SPG20 – Spastic paraplegia 20 isoform 1 in Homo sapiens [A0A024RDV9]

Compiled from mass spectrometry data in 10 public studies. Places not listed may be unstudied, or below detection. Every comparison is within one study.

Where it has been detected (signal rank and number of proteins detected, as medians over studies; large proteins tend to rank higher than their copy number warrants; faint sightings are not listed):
LM2 cells [#1600 of 7400 (1 study)]
brain microvascular endothelial cells [#1400 of 4400 (2 studies)]
ReN-derived astrocytes [#1200 of 2300 (1 study)]
T2 cells [#1700 of 4700 (1 study)]
coronary artery smooth muscle cells [#1600 of 3600 (2 studies, 1500 to 1800)]
blood platelets [#2100 of 4100 (1 study)]
craniopharyngioma [#2500 of 5300 (1 study)]

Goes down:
human CRL-1620 brain cancer cells | Plasmax vs DMEM culture medium | quantified only in DMEM (n=3)